## Yeats4, YEATS domain-containing protein 4, Mus musculus

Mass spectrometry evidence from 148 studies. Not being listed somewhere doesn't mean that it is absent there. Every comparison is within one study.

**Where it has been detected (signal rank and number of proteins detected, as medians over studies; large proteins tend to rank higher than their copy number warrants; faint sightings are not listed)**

• muscle stem cells: rank 1000 of 5900 (2 studies, 140 to 2000)
• pancreatic epithelial cells: rank 2100 of 5400 (1 study)
• naive CD4+ T cells: rank 2200 of 4500 (1 study)
• kidney glomerulus: rank 3200 of 8800 (1 study)
• somites: rank 3100 of 7500 (1 study)
• spinal cord stem cell cultures: rank 2500 of 4900 (1 study)
• lymph node T cells: rank 3100 of 7000 (1 study)
• embryo head: rank 3200 of 7400 (1 study)
• liver sinusoidal endothelial cells: rank 3000 of 6500 (1 study)
• Th2 cells: rank 3200 of 7200 (2 studies, 3000 to 3500)
• CD4+ T cells: rank 3200 of 7100 (7 studies, 1800 to 3900)
• anterior presomitic mesoderm: rank 3300 of 7500 (1 study)
• leukemia stem cells: rank 3000 of 6100 (2 studies, 1300 to 4700)
• immortalized bone marrow-derived macrophages: rank 2900 of 5700 (2 studies, 2100 to 3800)
• colon: rank 3600 of 8700 (2 studies, 2500 to 4800)
• pluripotent stem cells: rank 3300 of 7000 (1 study)
• pancreas: rank 3500 of 7900 (1 study)
• embryonic stem cells: rank 3100 of 6200 (12 studies, middle half 2800 to 3600)
• forebrain excitatory neurons: rank 2700 of 4700 (1 study)
• spleen B cells: rank 3100 of 5900 (2 studies, 3000 to 3300)
• MIN6 cells: rank 3700 of 8300 (1 study)
• blood progenitor cells: rank 3700 of 8300 (1 study)
• activated B cells: rank 3600 of 7800 (2 studies, 3000 to 4200)
• spleen: rank 3700 of 8200 (6 studies, 1800 to 5700)
• posterior presomitic mesoderm: rank 3500 of 7400 (1 study)
• blood myeloid cells: rank 3200 of 6000 (1 study)
• late 2-cell embryo: rank 3000 of 5200 (2 studies, 2900 to 3100)
• microglia: rank 3500 of 7000 (5 studies, 2300 to 4400)
• spermatogonia: rank 3600 of 7300 (1 study)
• MII oocytes: rank 3100 of 5200 (2 studies, 2800 to 3300)
• late 1-cell embryo: rank 3100 of 5200 (2 studies, 2700 to 3400)
• cortical cultures: rank 2800 of 4200 (1 study)
• T cells: rank 3500 of 6800 (2 studies, 2600 to 4400)
• neural retina: rank 3100 of 5300 (1 study)
• J774A.1 cells: rank 3300 of 5900 (1 study)
• pancreatic cancer organoids: rank 3100 of 5100 (1 study)
• Hepa 1-6 cells: rank 3800 of 7800 (1 study)
• peritoneal mast cells: rank 3000 of 4700 (1 study)
• mIMCD-3 cells: rank 3200 of 5100 (2 studies, 2800 to 3500)
• thymus: rank 3900 of 7900 (2 studies, 3400 to 4400)
• spermatocytes: rank 3700 of 7000 (1 study)
• round spermatids: rank 3800 of 7000 (1 study)
• retinal progenitor cells: rank 3100 of 4700 (1 study)
• embryonic fibroblasts: rank 4100 of 7700 (5 studies, 3300 to 4600)
• Neuro-2a cells: rank 4000 of 7200 (2 studies, 3500 to 4400)
• gastruloids: rank 3300 of 5000 (1 study)
• cortical neurons: rank 3700 of 6000 (3 studies, 3300 to 4800)
• hypothalamus: rank 3800 of 6300 (1 study)
• CD8+ T cells: rank 4100 of 6900 (9 studies, middle half 4000 to 4100)
• BMA3.1A7 cells: rank 3700 of 5500 (1 study)
• astrocytes: rank 3900 of 6200 (1 study)
• spinal cord neural stem cells: rank 3600 of 5400 (1 study)
• B cells: rank 4100 of 6800 (2 studies, 3200 to 4900)
• MEF cells: rank 3600 of 5100 (1 study)
• retina: rank 4100 of 6700 (4 studies, 3700 to 4400)
• lung: rank 4000 of 6300 (3 studies, 3900 to 4500)
• cerebellum: rank 4000 of 6300 (2 studies)
• bone marrow inflammatory monocytes: rank 4200 of 6700 (1 study)
• glomeruli: rank 5100 of 9700 (1 study)
• brain: rank 5000 of 9400 (3 studies, 4600 to 5700)
• LLC cells: rank 3800 of 5500 (1 study)
• striatum: rank 4900 of 8800 (1 study)
• subcutaneous adipose tissue: rank 5000 of 8700 (1 study)
• glomerulus: rank 4300 of 6300 (1 study)
• prefrontal cortex: rank 4300 of 6400 (1 study)
• spinal cord macrophages: rank 4900 of 8400 (1 study)
• NIH-3T3 cells: rank 4400 of 6800 (2 studies, 4300 to 4500)
• BV-2 cells: rank 4900 of 8100 (1 study)
• RAW264.7 cells: rank 4300 of 6200 (1 study)
• visceral adipose tissue: rank 5100 of 8700 (1 study)
• testis: rank 5000 of 8600 (3 studies, 4800 to 5900)
• hippocampus: rank 4600 of 7100 (2 studies, 4500 to 4700)
• splenic red pulp macrophages: rank 4400 of 6400 (1 study)
• podocytes: rank 4800 of 7400 (1 study)
• IMG microglial cells: rank 4900 of 7700 (2 studies, 4500 to 5400)
• cerebral cortex: rank 5300 of 8600 (1 study)
• intestinal epithelial cells: rank 4900 of 7300 (1 study)
• ML-1 cells: rank 4800 of 7000 (1 study)
• liver: rank 5200 of 7800 (5 studies, 850 to 7400)
• fibroblasts: rank 5300 of 7900 (1 study)
• brown adipose tissue: rank 5400 of 7900 (1 study)
• kidney: rank 5700 of 8700 (2 studies, 4400 to 7000)
• ovary: rank 5400 of 7900 (1 study)
• primary neurons: rank 5900 of 9200 (1 study)
• bone marrow-derived macrophages: rank 5400 of 7800 (3 studies, 3800 to 5700)

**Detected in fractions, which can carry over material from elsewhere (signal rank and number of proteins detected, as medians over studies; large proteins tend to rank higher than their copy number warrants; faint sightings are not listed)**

• forebrain excitatory neurons, nucleus: rank 460 of 2100 (1 study)
• brain, pericentric heterochromatin: rank 630 of 2800 (1 study)
• liver, pericentric heterochromatin: rank 630 of 2100 (1 study)
• embryonic stem cells, nuclear extract: rank 1000 of 3800 (1 study)
• embryonic stem cells, chromatin: rank 1400 of 6100 (2 studies, 1000 to 1800)
• embryonic stem cells, nucleus: rank 1500 of 6700 (1 study)
• pluripotent stem cells, chromatin: rank 1400 of 5600 (1 study)
• C2C12 cells, nucleus: rank 1400 of 5800 (1 study)

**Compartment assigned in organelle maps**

• nucleus: liver
• nuclear chromatin: E14TG2a cells
• chromatin: E14TG2a cells

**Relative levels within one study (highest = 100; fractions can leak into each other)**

• microglia 100, BV-2 cells 14, cultured microglia 7
• fractions of neural stem cells: nucleus 100, whole 16, cytosol 9

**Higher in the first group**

• wild-type C. rodentium-attached cells (6 dpi) vs uninfected — EpCAM+ colonic epithelial cells sorted from distal colon of C57BL/6 mice — 1.3x (n=3)
• Clpp knockout plus Lonp1 knockdown vs control — immortalized mouse embryonic fibroblasts — quantified only in CLPP KO + LONP1 KD (n=3)
• Lonp1 siRNA knockdown vs non-targeting siRNA, both in Clpp knockout cells — immortalized mouse embryonic fibroblasts — quantified only in CLPP KO + LONP1 KD (n=3)
• Lrrc58 siRNA A vs scramble siRNA — primary hepatocytes isolated from mouse liver, cultured — 1.6x (n=5)
• early pachytene vs zygotene spermatocytes — sorted male germ cells from mouse testis — 1.7x (n=3)

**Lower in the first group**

• TLR9 ligand added vs none, in Rock1 knockout B cells stimulated with anti-IgM and anti-CD40 — splenic CD23+ B cells from mice, purified and stimulated in vitro — 1.4x (n=4)
• anti-IgM + anti-CD40 (40 h) vs naive — B cells purified from lymph nodes of adult C57BL/6 mice — 1.6x (n=3)
• day 3 vs day 0 of reprogramming, wild-type — mouse embryonic fibroblasts and early iPSC colonies during reprogramming with Yamanaka factors — 2.2x (n=3)
• cold (5 °C) vs thermoneutral (30 °C), 3 weeks — subcutaneous white adipose tissue of male C57BL/6J mice — 1.6x (n=5)

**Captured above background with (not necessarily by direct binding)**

• HA-IKZF1 wild-type pull-down vs control cells pull-down — anti-HA pull-downs from mouse B3 pre-B cells — quantified only in IKZF1 wild type (n=3)
• MECP2 BioID pull-down vs luciferase BioID control — BioID streptavidin pull-downs from cultured mouse cortical neurons — 2.3x (n=3)
• APEX2-CDK3 proximity labeling vs control AAV — biotin-phenol proximity-labeled streptavidin pull-downs from AAV-infected primary mouse cortical neurons — 3.2x (n=3)
• CBX7-TAF3 dual reader-BASU pull-down vs nuclear BASU alone — streptavidin pull-downs of nuclear lysates from mouse embryonic stem cells expressing BASU-tagged constructs — 2.3x (n=4)
• TAF3 reader-BASU pull-down vs nuclear BASU alone — streptavidin pull-downs of nuclear lysates from mouse embryonic stem cells expressing BASU-tagged constructs — 6.7x (n=4)
• Flag-SUZ12-L pull-down vs untagged Suz12 knockout — anti-FLAG pull-downs from nuclear extracts of mouse embryonic stem cells — quantified only in SUZ12-L rescue (n=3)
• anti-PER2 immunoprecipitation vs IgG control, wild-type extract — immunoprecipitates from liver nuclear extracts of mice — 3.3x (n=2)
• anti-PER2 immunoprecipitation from wild-type vs Per1/2 knockout extract — immunoprecipitates from liver nuclear extracts of mice — 3.3x (n=2)

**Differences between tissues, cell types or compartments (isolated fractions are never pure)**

• nucleus vs whole cell input — mouse neural stem cells — 6.3x higher (n=4)
• nucleus vs cytosol — mouse neural stem cells — 11x higher (n=4)